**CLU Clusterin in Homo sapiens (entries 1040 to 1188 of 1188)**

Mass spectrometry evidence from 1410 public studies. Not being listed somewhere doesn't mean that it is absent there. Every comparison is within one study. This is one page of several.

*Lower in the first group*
cultured human dermal microvascular endothelial cells from foreskin; 100 µM vemurafenib vs DMSO control (1 h): 1.3× (n=3)
human Flp-In T-REx HEK293 cells inducibly expressing V5-FLAG-tagged GCase or empty vector; E326K GCase overexpression vs empty vector: 2× (n=2)
human Flp-In T-REx HEK293 cells inducibly expressing V5-FLAG-tagged GCase or empty vector; L444P GCase overexpression vs empty vector: 1.9× (n=2)
human HEK293 cells; BI03058451 (1 µM, 24 h) vs DMSO: 2.7× (n=3)
human HEK293 cells; cycloheximide (100 µg/ml, 24 h) vs DMSO: 2.2× (n=3)
human HEK293 cells; CC-885 (1 µM, 24 h) vs DMSO: 2.5× (n=3)
human HEK cells with inducible His-tagged SPG7; doxycycline-induced SPG7 E409Q vs uninduced (DMSO): 2.5× (n=5)
extracellular vesicles from human HEK-293T cells; TSPAN2 overexpression vs CD63 overexpression: 1.6× (n=3)
culture medium of differentiated human HepaRG cells; 5 µM tebufenpyrad (24 h) vs DMSO solvent control: 2.5× (n=3)
culture medium of differentiated human HepaRG cells; 10 µM tebufenpyrad (24 h) vs DMSO solvent control: 8.1× (n=3)
culture medium of differentiated human HepaRG cells; 10 µM tebufenpyrad vs DMSO solvent control, 4 h: 2.3× (n=3)
culture medium of differentiated human HepaRG cells; 10 µM tebufenpyrad vs DMSO solvent control, 8 h: 1.9× (n=3)
culture medium of differentiated human HepaRG cells; 10 µM tebufenpyrad vs DMSO solvent control, 24 h: 3.8× (n=3)
3D spheroids of primary human hepatocytes; serum-free substitute vs fetal bovine serum at seeding, 1 week culture: 1.6× (n=4)
human HepG2 hepatoma cells; diclofenac vs DMSO vehicle: 1.8× (n=3)
human HMC3 microglial cells; Torin2 (24 h) vs DMSO: 2.2× (n=3)
human Huh7 hepatoma cells; MERS-CoV infection (24 h) vs mock: 1.4× (n=3)
secretome (conditioned medium) of human Huh-7 cells; 5 uM alpha-amanitin (24 h) vs DMSO control: 2.6× (n=2)
human Huh7.5 hepatoma cells transduced with lentivirus; dengue virus 2 infection vs mock, in empty-vector control cells: 4.5× (n=5)
H9 human embryonic stem cells differentiating into induced neurons by NGN2 induction; day 1 vs day 0 of neuronal differentiation: 1.7× (n=2)
H9 human embryonic stem cells differentiating into induced neurons by NGN2 induction; day 2 vs day 0 of neuronal differentiation: 2.5× (n=2)
H9 human embryonic stem cells differentiating into induced neurons by NGN2 induction; day 4 vs day 0 of neuronal differentiation: 2.5× (n=2)
H9 human embryonic stem cells differentiating into induced neurons by NGN2 induction; day 6 vs day 0 of neuronal differentiation: 2.2× (n=2); this study has 3 more such comparisons
small extracellular vesicles from the supernatant of human iPSC-derived astrocytes; TNFα and IL-1β stimulation (14 days) vs unstimulated: 1.9× (n=5)
human iPSC-derived endothelial cells vs human induced pluripotent stem cells; iPSC-derived endothelial cells (day 21) vs undifferentiated iPSCs: 35× (n=3)
human induced pluripotent stem cells differentiated into keratinocytes in culture; day 17 of differentiation vs day 0: 2× (n=5)
human induced pluripotent stem cells differentiated into keratinocytes in culture; passage 0 vs day 17 of differentiation: 4.4× (n=5)
human KOLF2.1J iPSCs differentiated into neurons in culture; day 3 of neuronal differentiation vs undifferentiated iPSCs: 3× (n=5)
human KOLF2.1J iPSCs differentiated into neurons in culture; day 7 of neuronal differentiation vs undifferentiated iPSCs: 13× (n=5)
human KOLF2.1J iPSCs differentiated into neurons in culture; day 10 of neuronal differentiation vs undifferentiated iPSCs: 3.1× (n=5)
human KOLF2.1J iPSCs differentiated into neurons in culture; day 14 of neuronal differentiation vs undifferentiated iPSCs: 1.8× (n=5); this study has 2 more such comparisons
human NGN3-inducible iPSC-derived neurons (NGN3m line) differentiated in culture; day 1 vs day 0 of doxycycline-induced NGN3 differentiation: quantified only in Day 0 (n=3)
human NGN3-inducible iPSC-derived neurons (NGN3m line) differentiated in culture; day 3 vs day 0 of doxycycline-induced NGN3 differentiation: quantified only in Day 0 (n=3)
human Ff-I01 iPSCs differentiated into hepatocyte-like cells in 2D culture; day 4 of differentiation vs day 0 iPSCs: 2.9× (n=2)
kidney organoids differentiated from human induced pluripotent stem cells; day 34 vs day 22 of differentiation: 2× (n=3)
culture medium of human kidney PDGFRβ+ mesenchymal cells; TGF-β1 (24 h) vs untreated: 1.5× (n=3)
culture medium of human kidney PDGFRβ+ mesenchymal cells; TGF-β1 (48 h) vs untreated: 2× (n=3)
culture medium of human kidney PDGFRβ+ mesenchymal cells; TGF-β1 (72 h) vs untreated: 2.2× (n=3)
culture medium of human kidney PDGFRβ+ mesenchymal cells; TGF-β1 (96 h) vs untreated: 1.6× (n=3)
human MDA-MB-231 breast cancer cells; Melbourne Medium vs conventional DMEM, both in 2D culture: 2.2× (n=4)
human MDA-MB-231 triple-negative breast cancer cells; TR-57 (150 nM, 48 h) vs DMSO vehicle: 1.7× (n=11)
human MDA-MB-231 breast cancer cells vs human MCF-10A breast epithelial cells; MDA-MB-231 triple-negative breast cancer cells vs non-tumorigenic MCF-10A cells: 1.7× (n=9)
human MM1.S multiple myeloma cells; dexamethasone vs solvent control: 1.7× (n=4)
primary human nasal epithelial cells differentiated at air-liquid interface; SARS-CoV-2 infection (72 h) vs mock infection: 1.5× (n=6)
human NCI-H1944 lung adenocarcinoma cells; IFN-γ (24 h) vs no IFN-γ, both with PTP4A1 siRNA: 1.4× (n=3)
human NCI-H1944 lung adenocarcinoma cells; IFN-γ (48 h) vs no IFN-γ, both with PTP4A1 siRNA: 1.6× (n=3)
human high-grade serous ovarian cancer cells; BCL2 inhibitor (72 h) vs DMSO: 1.7× (n=3)
human palmar fascia tissue explants; Dupuytren's cord vs normal palmar fascia: 5.7× (n=4)
human palmar fascia tissue explants; Dupuytren's nodule vs normal palmar fascia: 9.2× (n=4)
human PC3 cells; compound T (48 h) vs DMSO: 2.1× (n=3)
primary human hepatocytes in culture; diclofenac (6 h) vs untreated: 1.5× (n=3)
prostate tissue from men after radical prostatectomy; prostate cancer (all five grades pooled) vs benign prostatic hyperplasia: 1.9× (n=5)
human RD embryonal rhabdomyosarcoma cells; STAU1 knockdown vs control: 5.4× (n=3)
human induced pluripotent stem cell-derived retinal pigment epithelium monolayers; 12 h after enzymatic dissociation vs undissociated monolayer: 4.4× (n=3)
human induced pluripotent stem cell-derived retinal pigment epithelium monolayers; 48 h after enzymatic dissociation vs undissociated monolayer: 3.8× (n=3)
human RPE1 cells arrested in G1 with palbociclib; enlarged cells vs contact-inhibited cells, both in palbociclib for 6 days: 1.5× (n=3)
in vitro differentiated human SGBS adipocytes; rosiglitazone vs DMSO (4 days): 4.8× (n=4)
in vitro differentiated human SGBS adipocytes; 10 µM TBBPS vs DMSO (4 days): 4× (n=4)
in vitro differentiated human SGBS adipocytes; 10 µM TCBPS vs DMSO (4 days): 1.9× (n=4)
in vitro differentiated human SGBS adipocytes; rosiglitazone vs DMSO (8 days): 7× (n=3); this study has 3 more such comparisons
human SKBR3 cells; 10-fold excess cysteine vs complete medium (24 h): 1.5× (n=3)
human SK-N-BE2 neuroblastoma cells expressing Cas9; MPP8 knockout vs non-targeting control: quantified only in NTC control (n=3)
sonicate fluid from arthroplasty components removed at revision surgery from people; periprosthetic joint infection vs non-infectious arthroplasty failure: 2.3× (n=24)
human SW620 colorectal adenocarcinoma cells vs human SW480 colorectal adenocarcinoma cells; SW620 vs SW480 cells: 2.6× (n=3)
human T47D breast cancer cells; FGF3 for 72 h vs untreated, wild type: 1.5× (n=3)
human T47D breast cancer cells; FGF7 for 72 h vs untreated, wild type: 1.8× (n=3)
human T47D breast cancer cells; FGF10 for 72 h vs untreated, wild type: 1.6× (n=3)
tear fluid collected on Schirmer strips from human adults; Sjögren's syndrome dry eye vs healthy subjects: 6.5× (n=6)
trophoblast organoids derived from human trophoblast stem cells; BAP1 overexpression vs control: 1.5× (n=3)
culture supernatant of human U937 cells; TNF plus Smac mimetic plus IDN-6556 (7 h) vs untreated: quantified only in untreated 7h (n=4)
culture supernatant of human U937 cells; IDN-6556 added to TNF plus Smac mimetic (7 h): quantified only in apoptosis 7h (n=4)
primary human umbilical vein endothelial cells (HUVEC); 1 mM glyoxal (48 h) vs untreated: 2× (n=4)
primary human umbilical vein endothelial cells (HUVEC) cultured in vitro; 1 mM glyoxal (48 h) vs untreated: 2.3× (n=4)
human umbilical vein endothelial cells (HUVEC) cultured under flow or static conditions; laminar shear stress vs static: 1.9× (n=4)
human umbilical vein endothelial cells (HUVEC) cultured under flow or static conditions; laminar vs oscillatory shear stress: 2× (n=4)
human UM-Chor1 chordoma cells expressing Cas9; TBXT-inhibiting DARPin D4 vs control DARPin E3_5, both with non-targeting sgRNA: 2.1× (n=3)
human VCaP prostate cancer cells after 2 days in hormone-deprived medium; 1 nM R1881 for 28 h vs DMSO: 1.6× (n=3)

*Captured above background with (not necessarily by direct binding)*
anti-HA pull-downs from human A549 cells expressing HA-tagged viral proteins; HA-SARS-CoV-2 ORF3 pull-down vs control pull-down: 27× (n=4)
anti-HA pull-downs from human A549 cells expressing HA-tagged viral proteins; HA-SARS-CoV-2 ORF8 pull-down vs control pull-down: 15× (n=4)
anti-HA pull-downs from human A549 cells expressing HA-tagged viral proteins; HA-SARS-CoV ORF3a pull-down vs control pull-down: 18× (n=4)
anti-HA pull-downs from human A549 cells expressing HA-tagged viral proteins; HA-SARS-CoV ORF8 pull-down vs control pull-down: 5× (n=4)
anti-HA pull-downs from human A549 cells expressing HA-tagged viral proteins; HA-SARS-CoV-2 NSP6 pull-down vs control pull-down: 3.2× (n=4)
pooled human plasma affinity-enriched on Strep-Tactin resin with a tagged bait; streptolysin O pull-down vs GFP pull-down: 2.2× (n=3, technical repeats)
pooled human plasma affinity-enriched on Strep-Tactin resin with a tagged bait; streptolysin O pull-down vs C5a peptidase pull-down: 2.7× (n=3, technical repeats)
pooled human plasma affinity-enriched on Strep-Tactin resin with a tagged bait; streptolysin O pull-down vs GFP pull-down, 10% plasma: 4.1× (n=3, technical repeats)
pooled human plasma affinity-enriched on Strep-Tactin resin with a tagged bait; streptolysin O pull-down vs GFP pull-down, 50% plasma: 3.2× (n=3, technical repeats); this study has 2 more such comparisons
Strep-Tactin pull-downs from pooled human blood plasma; streptolysin O pull-down vs GFP alone, undiluted plasma: 2.5× (n=3, technical repeats)
Strep-Tactin pull-downs from pooled human blood plasma; streptolysin O pull-down vs GFP alone, plasma diluted to 50%: 3× (n=3, technical repeats)
human serum proteins bound to EndoTAG-1 liposomes; UV photo-crosslinked vs non-crosslinked: 11× (n=6, technical repeats)
anti-FLAG pull-downs from human BT-12 atypical teratoid rhabdoid tumor cells; 3xFLAG-AMBRA1 pull-down vs 3xFLAG alone, both with pevonedistat: 2.3× (n=5)
anti-FLAG pull-downs from human BT-16 atypical teratoid rhabdoid tumor cells; 3xFLAG-AMBRA1 pull-down vs 3xFLAG alone, both with pevonedistat: 2.5× (n=5)
anti-FLAG pull-downs from human HaCaT keratinocytes expressing FLAG-tagged dengue virus envelope protein; wild-type envelope pull-down vs control pull-down: 3.5× (n=3)
click-chemistry biotin pull-downs of newly synthesized secreted proteins from human HCT116 cells; HPG-labelled pull-down vs methionine control pull-down, untreated, in 1% FBS: quantified only in HPG 1% FBS (n=2)
GFP-Trap pull-downs from human HEK-293 T-REx Flp-In cells; GFP-METTL9 pull-down vs GFP alone: quantified only in GFP-METTL9 (n=3)
anti-FLAG pull-downs from human HEK-293 cells; MAGOH-Δ37 pull-down vs anti-FLAG control: quantified only in MAGOH-Δ37 (n=3)
culture medium of human 293T cells; biotinylated glycoproteins vs non-biotinylated background, parental cells: 210× (n=4)
culture medium of human 293T cells; biotinylated glycoproteins vs non-biotinylated background, TECPR2 mutant cells: 120× (n=4)
streptavidin pull-downs of biotinylated proteins from human MRC-5/hTERT lung fibroblasts expressing TurboID fusions; IFNAR1-TurboID vs Lyn11-GFP-TurboID, both with IFN-α2 for 20 min: quantified only in IFNAR1 20 min (n=3)
streptavidin pull-downs of biotinylated proteins from human MRC-5/hTERT lung fibroblasts expressing TurboID fusions; IFNAR1-TurboID vs Lyn11-GFP-TurboID, both with IFN-α2 for 60 min: quantified only in IFNAR1 60 min (n=3)
StcE E447D mucin pull-downs from human OVCAR-3 ovarian cancer cell lysate vs human OVCAR-3 ovarian cancer cell lysate; StcE E447D pull-down vs unenriched lysate: 61× (n=3)
GFP-Trap pull-downs from human PC3 prostate cancer cells sorted by surface PODXL; high-surface GFP-PODXL pull-down vs GFP alone: 14× (n=3)
anti-GFP pull-downs from human U2OS cells; GFP-VPS4a pull-down vs GFP control pull-down: quantified only in VPS4a bait (n=3)

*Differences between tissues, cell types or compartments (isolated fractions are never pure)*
Homo sapiens; embryonal carcinoma cells vs foreskin fibroblasts: 2.2× lower (n=3)
guanidine-HCl extracts of thoracic aortic aneurysm tissue from patients; anion exchange late peak vs protein extract: 2.2× higher (n=4)
guanidine-HCl extracts of thoracic aortic aneurysm tissue from patients; anion exchange early peak vs protein extract: 3× higher (n=3)
Homo sapiens blood serum; IgA1 immune complex fraction vs monomeric IgA1 fraction: 12× higher (n=11)
Homo sapiens blood serum; polymeric IgA1 fraction vs monomeric IgA1 fraction: 12× higher (n=9)
extracellular vesicles isolated by density gradient from postmortem brain tissue of individuals with Alzheimer's disease; density fraction 4 (endo-lysosomal-enriched EVs) vs fraction 1 (plasma membrane-enriched EVs): 2× higher (n=8)
Homo sapiens cardiac progenitor cells extracellular vesicles; P1 subpopulation vs unfractionated bulk sEVs: 1.9× lower (n=4)
small extracellular vesicles from human cardiac progenitor cell cultures, SEC-separated; P3 vs P2 subpopulation: 1.6× higher (n=4)
Homo sapiens CD4+ T cells; nucleus vs cytosol, resting cells: 1.9× higher (n=3)
Homo sapiens; artery vs adjacent parenchyma, non-demented control: 3.7× higher (n=4)
Homo sapiens cerebrospinal fluid; extracellular vesicles vs input CSF: 5.6× higher (n=2, technical repeats)
laser-microdissected epithelial cells from human fallopian tube lesions and high-grade serous carcinoma; FOXJ1-positive vs FOXJ1-negative epithelium: 1.6× lower (n=25)
laser-capture microdissected formalin-fixed lung tissue from humans; fibroblastic foci vs IPF alveoli: 1.7× higher (n=12)
Homo sapiens; fibroblasts vs iPSCs: 3.4× lower (n=3)
Homo sapiens; foreskin fibroblasts vs H9 embryonic stem cells: 1.6× lower (n=3)
Homo sapiens; foreskin fibroblasts vs HS980 embryonic stem cells: 2.3× lower (n=3)
Homo sapiens; tumor cell regions vs cancer-associated fibroblast regions: 21× lower (n=3)
FFPE IDH-wild-type glioblastoma tissue sections; red HAVOC partition vs bulk section: 2.7× lower (n=3)
Homo sapiens; immortalized HCMEC/D3 cells vs primary HBMVEC: 7.2× lower (n=3)
Homo sapiens; hepatic stellate cells vs hepatocytes: 18× lower (n=3)
Homo sapiens; HepG2 cells vs PH5CH hepatocytes: 2× higher (n=3)
Homo sapiens; HLE cells vs PH5CH hepatocytes: 6.9× higher (n=3)
Homo sapiens; HT-29 cells vs iPSCs: 6.5× lower (n=3)
Homo sapiens; Huh-7 Lunet hepatoma cells vs HEK293 cells: quantified only in Huh-7 Lunet (n=4)
Homo sapiens; HUVECs vs iPSCs: 6.2× lower (n=3)
Homo sapiens; hiPS cells vs HEK293 cells, both carrying inducible KRAB-dCas9: 8.9× higher (n=3)
Homo sapiens; KURAMOCHI vs CAOV3 cells: quantified only in KURAMOCHI (n=6)
sorted cells of the IDH1-mutant astrocytoma-derived line LGG275 after growth factor withdrawal; CD44-negative GLAST-negative oligodendrocyte-like cells vs CD44-positive GLAST-positive astrocyte-like cells: 6.5× lower (n=3)
Homo sapiens; liver sinusoidal endothelial cells vs hepatocytes: 17× lower (n=3)
laser-microdissected formalin-fixed paraffin-embedded lung sections from people with idiopathic pulmonary fibrosis; blood vessels vs alveoli: 14× higher (n=3)
Homo sapiens; MCF-7 vs HEK293 cells: 5.2× higher (n=3)
extracellular vesicles from human MDA-MB-231 breast cancer cells; MoVes vs small EVs: 12× lower (n=3)
human neural stem cells; nucleus vs cytosol: 3.1× higher (n=4)
Homo sapiens; islets vs exocrine tissue, non-pregnant: 8.7× higher (n=6)
Homo sapiens; stroma vs tumor epithelium: 5.3× higher (n=15)
Homo sapiens; PC3 vs 22RV1 cells, both vehicle controls in full medium: 29× lower (n=2)
Homo sapiens prefrontal cortex; large EVs vs small EVs, both from non-demented controls: 2.5× lower (n=3, technical repeats)
Homo sapiens; red blood cells vs dermal interstitial fluid: 120× lower (n=5)
Homo sapiens; RKO cells vs iPSCs: 4.5× lower (n=3)
Homo sapiens; skull vs pelvis: 4.1× higher (n=15)
Homo sapiens; skull vs vertebra: 1.8× higher (n=15)
Homo sapiens; tumor cell compartment vs stroma compartment, primary tumor: 5.8× lower (n=12)
Homo sapiens; subacromial bursa vs supraspinatus tendon: 2.6× lower (n=7)
human SW480 colorectal cancer cells; small extracellular vesicles vs cell lysate: quantified only in SW480 sEV (n=3)
human SW480 colorectal cancer cells; small membrane-bound remnants vs cell lysate: quantified only in SW480 sMB-R (n=3)
Homo sapiens; fibroblast-like synoviocytes vs mesenchymal stromal cells: 5.2× higher (n=5)
Homo sapiens; whole adipose tissue vs stromal vascular fraction: 3.6× higher (n=7)